Title: Whole-cell proteome of serum-starved human DLD-1 colorectal adenocarcinoma cells [1-508 of 9662]

DLD-1 is a human colorectal adenocarcinoma cell line. Cells were grown to about 80% confluence, kept 48 h without a medium change, serum-starved for 4 h and lysed without restimulation. Unenriched tryptic digests of the whole lysate were measured by label-free data-independent acquisition.

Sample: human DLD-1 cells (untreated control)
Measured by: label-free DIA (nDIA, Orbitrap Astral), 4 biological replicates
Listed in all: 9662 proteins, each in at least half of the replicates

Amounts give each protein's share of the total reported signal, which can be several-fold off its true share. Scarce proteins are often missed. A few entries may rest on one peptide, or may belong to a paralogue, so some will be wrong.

1. H4C1 Histone H4  1.8%
2. ACTB Actin, cytoplasmic 1  1.6%
3. H2BC21 Histone H2B type 2-E  1.2%
4. EEF1A1 Elongation factor 1-alpha 1  1.2%
5. H2AC4/H2AC25 Histone H2A type 1-B/E  1.1%
6. H1-3 Histone H1.3  0.82%
7. TUBA1B Tubulin alpha-1B chain  0.76%
8. GAPDH Glyceraldehyde-3-phosphate dehydrogenase  0.68%
9. TUBB4B Tubulin beta-4B chain  0.64%
10. PKM Pyruvate kinase PKM  0.58%
11. PPIA Peptidyl-prolyl cis-trans isomerase A  0.57%
12. RPS27A Ubiquitin-ribosomal protein eS31 fusion protein  0.54%
13. ANXA2 Annexin A2  0.5%
14. HSP90AB1 Heat shock protein HSP 90-beta  0.5%
15. RPS13 Small ribosomal subunit protein uS15  0.48%
16. KRT8 Keratin, type II cytoskeletal 8  0.45%
17. PFN1 Profilin-1  0.41%
18. H1-4 Histone H1.4  0.4%
19. CFL1 Cofilin-1  0.4%
20. ENO1 Alpha-enolase  0.38%
21. ACTG1 Actin, cytoplasmic 2  0.38%
22. KRT18 Keratin, type I cytoskeletal 18  0.38%
23. H3C1 Histone H3.1  0.37%
24. LDHB L-lactate dehydrogenase B chain  0.36%
25. TXN Thioredoxin  0.36%
26. LDHA L-lactate dehydrogenase A chain  0.34%
27. PRDX1 Peroxiredoxin-1  0.33%
28. H2BC12L Histone H2B type F-S  0.32%
29. HSPA8 Heat shock cognate 71 kDa protein  0.32%
30. YWHAB 14-3-3 protein beta/alpha  0.31%
31. HSPB1 Heat shock protein beta-1  0.3%
32. TUBB Tubulin beta chain  0.29%
33. NPM1 Nucleophosmin  0.28%
34. HSP90AA1 Heat shock protein HSP 90-alpha  0.27%
35. HNRNPA2B1 Heterogeneous nuclear ribonucleoproteins A2/B1  0.27%
36. MYL6 Myosin light polypeptide 6  0.26%
37. H1-5 Histone H1.5  0.25%
38. YWHAZ 14-3-3 protein zeta/delta  0.24%
39. KRT7 Keratin, type II cytoskeletal 7  0.24%
40. RPLP2 Large ribosomal subunit protein P2  0.23%
41. NCL Nucleolin  0.23%
42. SLC25A5 ADP/ATP translocase 2  0.22%
43. TPI1 Triosephosphate isomerase  0.22%
44. NME2 Nucleoside diphosphate kinase B  0.22%
45. RPS25 Small ribosomal subunit protein eS25  0.21%
46. RPL7 Large ribosomal subunit protein uL30  0.21%
47. HSPA1A/HSPA1B Heat shock 70 kDa protein 1A  0.21%
48. H2AZ1/H2AZ2 Histone H2A.Z  0.21%
49. HSPD1 60 kDa heat shock protein, mitochondrial  0.2%
50. GSTP1 Glutathione S-transferase P  0.2%
51. HSPA2 Heat shock-related 70 kDa protein 2  0.2%
52. RPS3 Small ribosomal subunit protein uS3  0.2%
53. ALDOA Fructose-bisphosphate aldolase A  0.2%
54. S100A11 Protein S100-A11  0.2%
55. EIF4A2 Eukaryotic initiation factor 4A-II  0.19%
56. EEF2 Elongation factor 2  0.19%
57. KRT19 Keratin, type I cytoskeletal 19  0.19%
58. RPS20 Small ribosomal subunit protein uS10  0.19%
59. RAN GTP-binding nuclear protein Ran  0.19%
60. RPS8 Small ribosomal subunit protein eS8  0.19%
61. EIF5A Eukaryotic translation initiation factor 5A-1  0.18%
62. TRAP1 Heat shock protein 75 kDa, mitochondrial  0.18%
63. RPL14 Large ribosomal subunit protein eL14  0.18%
64. PGK1 Phosphoglycerate kinase 1  0.18%
65. RPL27A Large ribosomal subunit protein uL15  0.18%
66. RPLP0 Large ribosomal subunit protein uL10  0.18%
67. RPL15 Large ribosomal subunit protein eL15  0.18%
68. RPL4 Large ribosomal subunit protein uL4  0.18%
69. TUBB2A Tubulin beta-2A chain  0.17%
70. HNRNPA1 Heterogeneous nuclear ribonucleoprotein A1  0.17%
71. RPL18 Large ribosomal subunit protein eL18  0.17%
72. HSPA5 Endoplasmic reticulum chaperone BiP  0.17%
73. HSPE1 10 kDa heat shock protein, mitochondrial  0.17%
74. RPS16 Small ribosomal subunit protein uS9  0.17%
75. RACK1 Small ribosomal subunit protein RACK1  0.17%
76. PTMA Prothymosin alpha  0.17%
77. HNRNPU Heterogeneous nuclear ribonucleoprotein U  0.16%
78. CLIC1 Chloride intracellular channel protein 1  0.16%
79. RPL13 Large ribosomal subunit protein eL13  0.15%
80. SETSIP Protein SETSIP  0.15%
81. RPL7A Large ribosomal subunit protein eL8  0.15%
82. RPL17 Large ribosomal subunit protein uL22  0.15%
83. RPS14 Small ribosomal subunit protein uS11  0.15%
84. RPL31 Large ribosomal subunit protein eL31  0.15%
85. RPL13A Large ribosomal subunit protein uL13  0.15%
86. HNRNPC Heterogeneous nuclear ribonucleoproteins C1/C2  0.15%
87. HNRNPK Heterogeneous nuclear ribonucleoprotein K  0.15%
88. RAB1B Ras-related protein Rab-1B  0.15%
89. RDX Radixin  0.14%
90. TALDO1 Transaldolase  0.14%
91. MDH1 Malate dehydrogenase, cytoplasmic  0.14%
92. PPIB Peptidyl-prolyl cis-trans isomerase B  0.14%
93. HSPA9 Stress-70 protein, mitochondrial  0.14%
94. HNRNPCL3/HNRNPCL4 Heterogeneous nuclear ribonucleoprotein C-like 3  0.13%
95. VDAC1 Non-selective voltage-gated ion channel VDAC1  0.13%
96. HSP90B1 Endoplasmin  0.13%
97. PRDX6 Peroxiredoxin-6  0.13%
98. RPL24 Large ribosomal subunit protein eL24  0.13%
99. PHGDH D-3-phosphoglycerate dehydrogenase  0.13%
100. YWHAE 14-3-3 protein epsilon  0.13%
101. RPS28 Small ribosomal subunit protein eS28  0.13%
102. RPS15A Small ribosomal subunit protein uS8  0.13%
103. PGAM1 Phosphoglycerate mutase 1  0.13%
104. TPM3 Tropomyosin alpha-3 chain  0.13%
105. HMGB1 High mobility group protein B1  0.13%
106. EEF1G Elongation factor 1-gamma  0.13%
107. SRSF3 Serine/arginine-rich splicing factor 3  0.13%
108. H1-2 Histone H1.2  0.12%
109. MDH2 Malate dehydrogenase, mitochondrial  0.12%
110. RPS4X Small ribosomal subunit protein eS4, X isoform  0.12%
111. STMN2 Stathmin-2  0.12%
112. RPS6 Small ribosomal subunit protein eS6  0.12%
113. PCBP2 Poly(rC)-binding protein 2  0.12%
114. ANXA1 Annexin A1  0.12%
115. ANXA5 Annexin A5  0.12%
116. PRDX5 Peroxiredoxin-5, mitochondrial  0.12%
117. S100A10 Protein S100-A10  0.12%
118. CCT6A T-complex protein 1 subunit zeta  0.12%
119. EEF1D Elongation factor 1-delta  0.12%
120. PABPC1 Polyadenylate-binding protein 1  0.11%
121. GSTM5 Glutathione S-transferase Mu 5  0.11%
122. CCT2 T-complex protein 1 subunit beta  0.11%
123. HNRNPDL Heterogeneous nuclear ribonucleoprotein D-like  0.11%
124. DDX5 Probable ATP-dependent RNA helicase DDX5  0.11%
125. RPS19 Small ribosomal subunit protein eS19  0.11%
126. DDX39A ATP-dependent RNA helicase DDX39A  0.11%
127. RPS7 Small ribosomal subunit protein eS7  0.11%
128. AHNAK Neuroblast differentiation-associated protein AHNAK  0.11%
129. EIF4A1 Eukaryotic initiation factor 4A-I  0.11%
130. CLTC Clathrin heavy chain 1  0.11%
131. RPL8 Large ribosomal subunit protein uL2  0.11%
132. PPA1 Inorganic pyrophosphatase  0.11%
133. VCP Transitional endoplasmic reticulum ATPase  0.1%
134. FLNB Filamin-B  0.1%
135. RPL26 Large ribosomal subunit protein uL24  0.1%
136. PRDX2 Peroxiredoxin-2  0.1%
137. RPS9 Small ribosomal subunit protein uS4  0.1%
138. CCT4 T-complex protein 1 subunit delta  0.1%
139. PCBP1 Poly(rC)-binding protein 1  0.1%
140. VDAC2 Non-selective voltage-gated ion channel VDAC2  0.1%
141. CALR Calreticulin  0.1%
142. PRDX3 Thioredoxin-dependent peroxide reductase, mitochondrial  0.1%
143. RPL23A Large ribosomal subunit protein uL23  0.1%
144. TPM4 Tropomyosin alpha-4 chain  0.099%
145. ATP5F1A ATP synthase F(1) complex subunit alpha, mitochondrial  0.099%
146. RPL19 Large ribosomal subunit protein eL19  0.099%
147. RPL6 Large ribosomal subunit protein eL6  0.098%
148. ERP29 Endoplasmic reticulum resident protein 29  0.097%
149. TAGLN2 Transgelin-2  0.097%
150. RPS18 Small ribosomal subunit protein uS13  0.097%
151. ACTN1 Alpha-actinin-1  0.097%
152. P4HB Protein disulfide-isomerase  0.096%
153. PDIA3 Protein disulfide-isomerase A3  0.095%
154. HNRNPM Heterogeneous nuclear ribonucleoprotein M  0.095%
155. APRT Adenine phosphoribosyltransferase  0.094%
156. HSP90AB3P Putative heat shock protein HSP 90-beta-3  0.094%
157. FLNA Filamin-A  0.093%
158. H2AC21 Histone H2A type 2-B  0.092%
159. RPL21 Large ribosomal subunit protein eL21  0.092%
160. DPYSL4 Dihydropyrimidinase-related protein 4  0.09%
161. CS Citrate synthase, mitochondrial  0.09%
162. CCT8 T-complex protein 1 subunit theta  0.089%
163. MTHFD1 C-1-tetrahydrofolate synthase, cytoplasmic  0.089%
164. PDIA6 Protein disulfide-isomerase A6  0.089%
165. PGD 6-phosphogluconate dehydrogenase, decarboxylating  0.088%
166. RPSA Small ribosomal subunit protein uS2  0.088%
167. RPL10A Large ribosomal subunit protein uL1  0.087%
168. PSAT1 Phosphoserine aminotransferase  0.087%
169. ACTN4 Alpha-actinin-4  0.087%
170. PAICS Bifunctional phosphoribosylaminoimidazole carboxylase/phosphoribosylaminoimidazole succinocarboxamide synthetase  0.087%
171. LRRC59 Leucine-rich repeat-containing protein 59  0.086%
172. ANP32A Acidic leucine-rich nuclear phosphoprotein 32 family member A  0.085%
173. SET Protein SET  0.085%
174. PHB2 Prohibitin-2  0.084%
175. VDAC3 Non-selective voltage-gated ion channel VDAC3  0.084%
176. DHX9 ATP-dependent RNA helicase A  0.084%
177. TMSB10 Thymosin beta-10  0.083%
178. ST13 Hsc70-interacting protein  0.083%
179. SFPQ Splicing factor, proline- and glutamine-rich  0.083%
180. ATP5F1B ATP synthase F(1) complex subunit beta, mitochondrial  0.083%
181. SSB Lupus La protein  0.082%
182. RPL38 Large ribosomal subunit protein eL38  0.082%
183. MYL6B Myosin light chain 6B  0.082%
184. PSMA8 Proteasome subunit alpha-type 8  0.082%
185. RPL12 Large ribosomal subunit protein uL11  0.082%
186. MYH9 Myosin-9  0.082%
187. KRT14 Keratin, type I cytoskeletal 14  0.082%
188. XRCC5 X-ray repair cross-complementing protein 5  0.081%
189. HNRNPA3 Heterogeneous nuclear ribonucleoprotein A3  0.081%
190. CANX Calnexin  0.081%
191. DPYSL5 Dihydropyrimidinase-related protein 5  0.081%
192. RPL27 Large ribosomal subunit protein eL27  0.081%
193. SOD1 Superoxide dismutase [Cu-Zn]  0.08%
194. ILF2 Interleukin enhancer-binding factor 2  0.08%
195. PHB1 Prohibitin 1  0.08%
196. RPL9 Large ribosomal subunit protein uL6  0.08%
197. RPS2 Small ribosomal subunit protein uS5  0.08%
198. PEBP1 Phosphatidylethanolamine-binding protein 1  0.08%
199. AHCY Adenosylhomocysteinase  0.079%
200. PA2G4 Proliferation-associated protein 2G4  0.079%
201. NME1 Nucleoside diphosphate kinase A  0.079%
202. OR1M1 Olfactory receptor 1M1  0.079%
203. SRSF1 Serine/arginine-rich splicing factor 1  0.079%
204. PPIAL4H Peptidyl-prolyl cis-trans isomerase A-like 4H  0.078%
205. RPL35 Large ribosomal subunit protein uL29  0.078%
206. CSE1L Exportin-2  0.078%
207. PSMA1 Proteasome subunit alpha type-1  0.077%
208. HMGA1 High mobility group protein HMG-I/HMG-Y  0.077%
209. RPL5 Large ribosomal subunit protein uL18  0.077%
210. STIP1 Stress-induced-phosphoprotein 1  0.077%
211. HNRNPH1 Heterogeneous nuclear ribonucleoprotein H  0.077%
212. RPS12 Small ribosomal subunit protein eS12  0.077%
213. TMPO Lamina-associated polypeptide 2, isoform alpha  0.076%
214. DDOST Dolichyl-diphosphooligosaccharide--protein glycosyltransferase 48 kDa subunit  0.076%
215. XRCC6 X-ray repair cross-complementing protein 6  0.076%
216. VCL Vinculin  0.076%
217. GOT2 Aspartate aminotransferase, mitochondrial  0.075%
218. IPO7 Importin-7  0.075%
219. RAB7A Ras-related protein Rab-7a  0.075%
220. NAP1L1 Nucleosome assembly protein 1-like 1  0.074%
221. CCT3 T-complex protein 1 subunit gamma  0.074%
222. GANAB Neutral alpha-glucosidase AB  0.073%
223. RPS3A Small ribosomal subunit protein eS1  0.073%
224. EEF1B2 Elongation factor 1-beta  0.073%
225. SYNCRIP Heterogeneous nuclear ribonucleoprotein Q  0.073%
226. STMN1 Stathmin  0.073%
227. CLTCL1 Clathrin heavy chain 2  0.072%
228. GPI Glucose-6-phosphate isomerase  0.072%
229. EZR Ezrin  0.071%
230. WDR1 WD repeat-containing protein 1  0.071%
231. SLC3A2 Amino acid transporter heavy chain SLC3A2  0.071%
232. PTBP1 Polypyrimidine tract-binding protein 1  0.07%
233. MYL9 Myosin regulatory light polypeptide 9  0.07%
234. ARF3 ADP-ribosylation factor 3  0.069%
235. RPS11 Small ribosomal subunit protein uS17  0.069%
236. RPS24 Small ribosomal subunit protein eS24  0.069%
237. MIF Macrophage migration inhibitory factor  0.069%
238. UBE2NL Putative ubiquitin-conjugating enzyme E2 N-like  0.068%
239. CAP1 Adenylyl cyclase-associated protein 1  0.068%
240. SLC25A6 ADP/ATP translocase 3  0.068%
241. RPS10 Small ribosomal subunit protein eS10  0.068%
242. CAPZA1 F-actin-capping protein subunit alpha-1  0.068%
243. PRDX4 Peroxiredoxin-4  0.068%
244. AK5 Adenylate kinase isoenzyme 5  0.067%
245. LASP1 LIM and SH3 domain protein 1  0.067%
246. HNRNPD Heterogeneous nuclear ribonucleoprotein D0  0.067%
247. S100A6 Protein S100-A6  0.067%
248. KPNB1 Importin subunit beta-1  0.067%
249. UGP2 UTP--glucose-1-phosphate uridylyltransferase  0.066%
250. APEX1 DNA repair nuclease/redox regulator APEX1  0.066%
251. CSRP1 Cysteine and glycine-rich protein 1  0.066%
252. MYL12B/MYL12A Myosin regulatory light chain 12B  0.066%
253. PSMA5 Proteasome subunit alpha type-5  0.066%
254. H3-7 Histone H3-7  0.065%
255. CSTB Cystatin-B  0.065%
256. SRSF7 Serine/arginine-rich splicing factor 7  0.065%
257. ARHGDIA Rho GDP-dissociation inhibitor 1  0.065%
258. TUFM Elongation factor Tu, mitochondrial  0.065%
259. LMNA Prelamin-A/C  0.064%
260. PRMT1 Protein arginine N-methyltransferase 1  0.064%
261. RPN1 Dolichyl-diphosphooligosaccharide--protein glycosyltransferase subunit 1  0.064%
262. PRKCSH Glucosidase 2 subunit beta  0.064%
263. RNH1 Ribonuclease inhibitor  0.064%
264. SRM Spermidine synthase  0.063%
265. RPL23 Large ribosomal subunit protein uL14  0.062%
266. LCP1 Plastin-2  0.062%
267. UBA1 Ubiquitin-like modifier-activating enzyme 1  0.062%
268. RPS17 Small ribosomal subunit protein eS17  0.062%
269. SLC25A3 Solute carrier family 25 member 3  0.061%
270. LGALS3 Galectin-3  0.061%
271. ARPC4 Actin-related protein 2/3 complex subunit 4  0.061%
272. MAT2A S-adenosylmethionine synthase isoform type-2  0.061%
273. UBE2D3 Ubiquitin-conjugating enzyme E2 D3  0.061%
274. EFTUD2 116 kDa U5 small nuclear ribonucleoprotein component  0.061%
275. KHSRP Far upstream element-binding protein 2  0.061%
276. CALM1/CALM2/CALM3 Calmodulin-1  0.061%
277. HMGB3 High mobility group protein B3  0.061%
278. CTSD Cathepsin D  0.06%
279. SUB1 Activated RNA polymerase II transcriptional coactivator p15  0.06%
280. HNRNPL Heterogeneous nuclear ribonucleoprotein L  0.06%
281. BANF1 Barrier-to-autointegration factor  0.06%
282. OLA1 Obg-like ATPase 1  0.059%
283. UGDH UDP-glucose 6-dehydrogenase  0.059%
284. YBX1 Y-box-binding protein 1  0.059%
285. BSG Basigin  0.059%
286. RPL3 Large ribosomal subunit protein uL3  0.058%
287. RPL29 Large ribosomal subunit protein eL29  0.058%
288. IMPDH2 Inosine-5'-monophosphate dehydrogenase 2  0.058%
289. ILF3 Interleukin enhancer-binding factor 3  0.058%
290. FBLL1 RNA 2'-O-methyltransferase FBLL1  0.057%
291. PTGES3 Prostaglandin E synthase 3  0.057%
292. RHOA Transforming protein RhoA  0.057%
293. TAF15 TATA-binding protein-associated factor 2N  0.057%
294. USP14 Ubiquitin carboxyl-terminal hydrolase 14  0.057%
295. CALU Calumenin  0.056%
296. FASN Fatty acid synthase  0.056%
297. TFRC Transferrin receptor protein 1  0.056%
298. RPL18A Large ribosomal subunit protein eL20  0.056%
299. MACROH2A1 Core histone macro-H2A.1  0.056%
300. YWHAQ 14-3-3 protein theta  0.055%
301. TXNDC5 Thioredoxin domain-containing protein 5  0.055%
302. CCT6B T-complex protein 1 subunit zeta-2  0.055%
303. RPS5 Small ribosomal subunit protein uS7  0.055%
304. GNB2 Guanine nucleotide-binding protein G(I)/G(S)/G(T) subunit beta-2  0.054%
305. RPL28 Large ribosomal subunit protein eL28  0.054%
306. CACYBP Calcyclin-binding protein  0.054%
307. NACA Nascent polypeptide-associated complex subunit alpha, muscle-specific form  0.054%
308. RPL11 Large ribosomal subunit protein uL5  0.053%
309. PDIA4 Protein disulfide-isomerase A4  0.053%
310. DDX3Y ATP-dependent RNA helicase DDX3Y  0.053%
311. SNRPD3 Small nuclear ribonucleoprotein Sm D3  0.053%
312. ACP1 Low molecular weight phosphotyrosine protein phosphatase  0.053%
313. CALML3 Calmodulin-like protein 3  0.053%
314. RBMX RNA-binding motif protein, X chromosome  0.053%
315. CAPZB F-actin-capping protein subunit beta  0.052%
316. PSMA4 Proteasome subunit alpha type-4  0.052%
317. RPL10 Large ribosomal subunit protein uL16  0.052%
318. GSTO1 Glutathione S-transferase omega-1  0.052%
319. SFN 14-3-3 protein sigma  0.052%
320. RPN2 Dolichyl-diphosphooligosaccharide--protein glycosyltransferase subunit 2  0.052%
321. MGST1 Microsomal glutathione S-transferase 1  0.052%
322. RAB11B Ras-related protein Rab-11B  0.052%
323. SNRPD2 Small nuclear ribonucleoprotein Sm D2  0.052%
324. CNN2 Calponin-2  0.052%
325. MATR3 Matrin-3  0.052%
326. PRKDC DNA-dependent protein kinase catalytic subunit  0.051%
327. FSCN1 Fascin  0.051%
328. CAPN1 Calpain-1 catalytic subunit  0.051%
329. CBX3 Chromobox protein homolog 3  0.051%
330. TCP1 T-complex protein 1 subunit alpha  0.051%
331. RPL36 Large ribosomal subunit protein eL36  0.051%
332. PPP2R1A Serine/threonine-protein phosphatase 2A 65 kDa regulatory subunit A alpha isoform  0.051%
333. DDX21 Nucleolar RNA helicase 2  0.051%
334. RAD23B UV excision repair protein RAD23 homolog B  0.051%
335. HSPA4 Heat shock 70 kDa protein 4  0.05%
336. RCN1 Reticulocalbin-1  0.05%
337. DPYSL2 Dihydropyrimidinase-related protein 2  0.05%
338. PPP1CA Serine/threonine-protein phosphatase PP1-alpha catalytic subunit  0.05%
339. FABP5 Fatty acid-binding protein 5  0.05%
340. RPL22 Large ribosomal subunit protein eL22  0.05%
341. RPLP1 Large ribosomal subunit protein P1  0.05%
342. TUBB6 Tubulin beta-6 chain  0.05%
343. UBE2V1 Ubiquitin-conjugating enzyme E2 variant 1  0.05%
344. FKBP3 Peptidyl-prolyl cis-trans isomerase FKBP3  0.049%
345. LRPPRC Leucine-rich PPR motif-containing protein, mitochondrial  0.049%
346. ALYREF THO complex subunit 4  0.049%
347. ATP5PD ATP synthase peripheral stalk subunit d, mitochondrial  0.049%
348. GMPS GMP synthase [glutamine-hydrolyzing]  0.049%
349. CYCS Cytochrome c  0.048%
350. CCT7 T-complex protein 1 subunit eta  0.048%
351. CNDP2 Cytosolic non-specific dipeptidase  0.048%
352. NAP1L4 Nucleosome assembly protein 1-like 4  0.048%
353. SNRPA U1 small nuclear ribonucleoprotein A  0.048%
354. EIF4H Eukaryotic translation initiation factor 4H  0.048%
355. PSMB2 Proteasome subunit beta type-2  0.048%
356. FH Fumarate hydratase, mitochondrial  0.048%
357. RPL35A Large ribosomal subunit protein eL33  0.048%
358. DDX39B Spliceosome RNA helicase DDX39B  0.048%
359. PARK7 Parkinson disease protein 7  0.048%
360. TKT Transketolase  0.048%
361. PSME1 Proteasome activator complex subunit 1  0.047%
362. PSMC5 26S proteasome regulatory subunit 8  0.047%
363. ARF4 ADP-ribosylation factor 4  0.047%
364. TMED9 Transmembrane emp24 domain-containing protein 9  0.047%
365. ATP1A1 Sodium/potassium-transporting ATPase subunit alpha-1  0.047%
366. HSPH1 Heat shock protein 105 kDa  0.047%
367. YARS1 Tyrosine--tRNA ligase, cytoplasmic  0.047%
368. SHMT2 Serine hydroxymethyltransferase, mitochondrial  0.047%
369. HADHB Trifunctional enzyme subunit beta, mitochondrial  0.047%
370. HNRNPAB Heterogeneous nuclear ribonucleoprotein A/B  0.046%
371. G6PD Glucose-6-phosphate 1-dehydrogenase  0.046%
372. TUBA1C Tubulin alpha-1C chain  0.046%
373. TRIM28 Transcription intermediary factor 1-beta  0.046%
374. DARS1 Aspartate--tRNA ligase, cytoplasmic  0.046%
375. SARS1 Serine--tRNA ligase, cytoplasmic  0.046%
376. TMEM167A Protein kish-A  0.046%
377. RANBP1 Ran-specific GTPase-activating protein  0.046%
378. NONO Non-POU domain-containing octamer-binding protein  0.045%
379. RPS23 Small ribosomal subunit protein uS12  0.045%
380. CCT5 T-complex protein 1 subunit epsilon  0.045%
381. PPP2CA Serine/threonine-protein phosphatase 2A catalytic subunit alpha isoform  0.045%
382. FEN1 Flap endonuclease 1  0.045%
383. TPT1 Translationally-controlled tumor protein  0.045%
384. RPL39/RPL39P5 Large ribosomal subunit protein eL39  0.045%
385. CYB5R3 NADH-cytochrome b5 reductase 3  0.045%
386. FAU Ubiquitin-like FUBI-ribosomal protein eS30 fusion protein  0.045%
387. RPS21 Small ribosomal subunit protein eS21  0.045%
388. ATIC Bifunctional purine biosynthesis protein ATIC  0.045%
389. GDI2 Rab GDP dissociation inhibitor beta  0.045%
390. ATP5F1C ATP synthase F(1) complex subunit gamma, mitochondrial  0.045%
391. IPO5 Importin-5  0.045%
392. ANXA3 Annexin A3  0.045%
393. RUVBL1 RuvB-like 1  0.045%
394. ANP32B Acidic leucine-rich nuclear phosphoprotein 32 family member B  0.045%
395. SEPTIN9 Septin-9  0.045%
396. HMGB2 High mobility group protein B2  0.045%
397. CAND1 Cullin-associated NEDD8-dissociated protein 1  0.044%
398. EIF3B Eukaryotic translation initiation factor 3 subunit B  0.044%
399. RUVBL2 RuvB-like 2  0.044%
400. CDC37 Hsp90 co-chaperone Cdc37  0.044%
401. PSMA3 Proteasome subunit alpha type-3  0.044%
402. PLEC Plectin  0.044%
403. PSMD14 26S proteasome non-ATPase regulatory subunit 14  0.043%
404. GSTM3 Glutathione S-transferase Mu 3  0.043%
405. TSN Translin  0.043%
406. IARS1 Isoleucine--tRNA ligase, cytoplasmic  0.043%
407. LMNB1 Lamin-B1  0.043%
408. RARS1 Arginine--tRNA ligase, cytoplasmic  0.043%
409. ESD S-formylglutathione hydrolase  0.043%
410. PARP1 Poly [ADP-ribose] polymerase 1  0.043%
411. PSMD11 26S proteasome non-ATPase regulatory subunit 11  0.042%
412. SERBP1 SERPINE1 mRNA-binding protein 1  0.042%
413. RPL30 Large ribosomal subunit protein eL30  0.042%
414. PSMA6 Proteasome subunit alpha type-6  0.042%
415. SLC2A1 Solute carrier family 2, facilitated glucose transporter member 1  0.042%
416. MAP4 Microtubule-associated protein 4  0.042%
417. FBL rRNA 2'-O-methyltransferase fibrillarin  0.042%
418. C1QBP Complement component 1 Q subcomponent-binding protein, mitochondrial  0.042%
419. ACLY ATP-citrate synthase  0.042%
420. PSMB1 Proteasome subunit beta type-1  0.041%
421. TMSB4X Thymosin beta-4  0.041%
422. TMCO1 Calcium load-activated calcium channel  0.041%
423. TXNDC17 Thioredoxin domain-containing protein 17  0.041%
424. TOP1 DNA topoisomerase 1  0.041%
425. NAMPT Nicotinamide phosphoribosyltransferase  0.041%
426. TMX1 Thioredoxin-related transmembrane protein 1  0.041%
427. TNPO1 Transportin-1  0.041%
428. MCM2 DNA replication licensing factor MCM2  0.041%
429. CAPNS2 Calpain small subunit 2  0.04%
430. DBI Acyl-CoA-binding protein  0.04%
431. EIF3G Eukaryotic translation initiation factor 3 subunit G  0.04%
432. CORO1C Coronin-1C  0.04%
433. NARS1 Asparagine--tRNA ligase, cytoplasmic  0.04%
434. TUBA4A Tubulin alpha-4A chain  0.04%
435. GET3 ATPase GET3  0.04%
436. SNRPN Small nuclear ribonucleoprotein-associated protein N  0.04%
437. EIF2S1 Eukaryotic translation initiation factor 2 subunit 1  0.039%
438. FKBP4 Peptidyl-prolyl cis-trans isomerase FKBP4  0.039%
439. U2AF2 Splicing factor U2AF 65 kDa subunit  0.039%
440. SAR1B Small COPII coat GTPase SAR1B  0.039%
441. ETFB Electron transfer flavoprotein subunit beta  0.039%
442. SPTAN1 Spectrin alpha chain, non-erythrocytic 1  0.039%
443. YWHAH 14-3-3 protein eta  0.039%
444. TOP1MT DNA topoisomerase I, mitochondrial  0.039%
445. GART Trifunctional purine biosynthetic protein adenosine-3  0.039%
446. TXNRD1 Thioredoxin reductase 1, cytoplasmic  0.039%
447. ARPC5L Actin-related protein 2/3 complex subunit 5-like protein  0.039%
448. EIF6 Eukaryotic translation initiation factor 6  0.039%
449. RPL32 Large ribosomal subunit protein eL32  0.039%
450. MYH10 Myosin-10  0.039%
451. UQCRC1 Cytochrome b-c1 complex subunit 1, mitochondrial  0.039%
452. ARPC1B Actin-related protein 2/3 complex subunit 1B  0.039%
453. S100P Protein S100-P  0.038%
454. RSL1D1 Ribosomal L1 domain-containing protein 1  0.038%
455. GNAI1 Guanine nucleotide-binding protein G(i) subunit alpha-1  0.038%
456. IQGAP1 Ras GTPase-activating-like protein IQGAP1  0.038%
457. RPS10P5 Putative ribosomal protein eS10-like  0.038%
458. BLVRB Flavin reductase (NADPH)  0.038%
459. PSMC3 26S proteasome regulatory subunit 6A  0.038%
460. SUMO2 Small ubiquitin-related modifier 2  0.038%
461. FDPS Farnesyl pyrophosphate synthase  0.038%
462. PABPN1 Polyadenylate-binding protein 2  0.038%
463. SNRPA1 U2 small nuclear ribonucleoprotein A'  0.038%
464. EWSR1 RNA-binding protein EWS  0.038%
465. ERH Enhancer of rudimentary homolog  0.038%
466. APMAP Adipocyte plasma membrane-associated protein  0.038%
467. RAB2A Ras-related protein Rab-2A  0.038%
468. RPL34 Large ribosomal subunit protein eL34  0.038%
469. PSME3 Proteasome activator complex subunit 3  0.038%
470. SNRNP70 U1 small nuclear ribonucleoprotein 70 kDa  0.038%
471. G3BP2 Ras GTPase-activating protein-binding protein 2  0.038%
472. GLO1 Lactoylglutathione lyase  0.038%
473. EIF2S3 Eukaryotic translation initiation factor 2 subunit 3  0.037%
474. ELAVL1 ELAV-like protein 1  0.037%
475. UBE2K Ubiquitin-conjugating enzyme E2 K  0.037%
476. UBE2N Ubiquitin-conjugating enzyme E2 N  0.037%
477. ACTR3 Actin-related protein 3  0.037%
478. GLRX3 Glutaredoxin-3  0.037%
479. EIF4B Eukaryotic translation initiation factor 4B  0.037%
480. ACTR2 Actin-related protein 2  0.037%
481. KHDRBS1 KH domain-containing, RNA-binding, signal transduction-associated protein 1  0.037%
482. NQO1 NAD(P)H dehydrogenase [quinone] 1  0.037%
483. PAFAH1B3 Platelet-activating factor acetylhydrolase IB subunit alpha1  0.037%
484. LMNB2 Lamin-B2  0.036%
485. DDX17 Probable ATP-dependent RNA helicase DDX17  0.036%
486. ME1 NADP-dependent malic enzyme  0.036%
487. SRSF4 Serine/arginine-rich splicing factor 4  0.036%
488. RALY RNA-binding protein Raly  0.036%
489. USP5 Ubiquitin carboxyl-terminal hydrolase 5  0.036%
490. CRYZ Quinone oxidoreductase  0.036%
491. KPNA2 Importin subunit alpha-1  0.036%
492. TXNL1 Thioredoxin-like protein 1  0.036%
493. SEPTIN11 Septin-11  0.036%
494. EIF3J Eukaryotic translation initiation factor 3 subunit J  0.036%
495. ANXA6 Annexin A6  0.036%
496. STRAP Serine-threonine kinase receptor-associated protein  0.036%
497. EEF1E1 Eukaryotic translation elongation factor 1 epsilon-1  0.036%
498. PCBD1 Pterin-4-alpha-carbinolamine dehydratase  0.036%
499. GARS1 Glycine--tRNA ligase  0.035%
500. ETF1 Eukaryotic peptide chain release factor subunit 1  0.035%
501. BZW1 eIF5-mimic protein 2  0.035%
502. SSRP1 FACT complex subunit SSRP1  0.035%
503. SRSF2 Serine/arginine-rich splicing factor 2  0.035%
504. MT-CO2 Cytochrome c oxidase subunit 2  0.035%
505. SERPINB1 Leukocyte elastase inhibitor  0.035%
506. UBE2I SUMO-conjugating enzyme UBC9  0.035%
507. PSMD1 26S proteasome non-ATPase regulatory subunit 1  0.035%
508. RTN4 Reticulon-4  0.035%

Keratins 8 and 18, the typical intermediate-filament pair of simple epithelia, are among the abundant proteins, together with keratin 7. Tropomyosin, cofilin and profilin represent the actin cytoskeleton.